Arabidopsis thaliana CYP706A5 – At4g12310

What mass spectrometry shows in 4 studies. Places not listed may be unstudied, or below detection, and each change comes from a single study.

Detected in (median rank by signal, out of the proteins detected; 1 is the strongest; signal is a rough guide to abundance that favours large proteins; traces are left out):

• shoot: no. 2500 of 3700 (1 study)
• whole plant: no. 5000 of 10000 (1 study)
• seedling: no. 4400 of 6800 (1 study)

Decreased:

• lincomycin vs untreated, in Col-0 [6-day-old Arabidopsis thaliana Col-0 seedlings]: 4.6-fold (n=3)